Title: Liver proteome of microbiota-colonized versus germ-free mice fed echium oil

Livers from mice carrying a gut microbiota were compared with livers from germ-free mice, all fed a diet with echium oil as the fat source. Echium oil is a plant oil rich in the omega-3 fatty acids stearidonic acid and alpha-linolenic acid. The comparison shows how gut microbes alter the liver on this diet.

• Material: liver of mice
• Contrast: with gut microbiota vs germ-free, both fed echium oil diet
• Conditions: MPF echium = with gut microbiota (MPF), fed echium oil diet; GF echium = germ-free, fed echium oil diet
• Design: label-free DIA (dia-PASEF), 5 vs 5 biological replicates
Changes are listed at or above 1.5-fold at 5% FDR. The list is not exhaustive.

Of 6434 proteins compared, 12 were higher and 9 lower in “MPF echium” than in “GF echium”.

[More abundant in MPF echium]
• Ftl1 – Ferritin light chain 1 | 2.8-fold
• Lpin1 – Phosphatidate phosphatase LPIN1 | 2.5-fold
• P01878 – Ig alpha chain C region | 2.4-fold
• Csad – Cysteine sulfinic acid decarboxylase | 2.2-fold
• Jchain – Immunoglobulin J chain | 1.9-fold
• Igf2bp2 – Insulin-like growth factor 2 mRNA-binding protein 2 | 1.8-fold
• Plin2 – Perilipin-2 | 1.7-fold
• C1qc – Complement C1q subcomponent subunit C | 1.6-fold
• C9 – Complement component C9 | 1.5-fold
• Creg1 – Protein CREG1 | 1.5-fold

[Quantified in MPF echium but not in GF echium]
• Col3a1 – Collagen alpha-1(III) chain | 4/5 replicates
• Lbh – Protein LBH | 4/5 replicates

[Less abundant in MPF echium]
• Lipa – Lysosomal acid lipase/cholesteryl ester hydrolase | 2.4-fold
• Naaa – N-acylethanolamine-hydrolyzing acid amidase | 2-fold
• Serpinb1a – Leukocyte elastase inhibitor A | 1.9-fold
• Tomm5 – Mitochondrial import receptor subunit TOM5 homolog | 1.8-fold
• Cyp2c54 – Cytochrome P450 2C54 | 1.7-fold
• Pigr – Polymeric immunoglobulin receptor | 1.7-fold
• Gstt3 – Glutathione S-transferase theta-3 | 1.6-fold
• Sult1a1 – Sulfotransferase 1A1 | 1.6-fold

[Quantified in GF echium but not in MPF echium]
• Kifbp – KIF-binding protein | 4/5 replicates

Ferritin light chain, IgA and J chain, and the complement proteins C1qc and C9 are higher in colonized livers. Lysosomal acid lipase (Lipa) and the acid amidase Naaa are lower. Collagen III was detected only in colonized livers.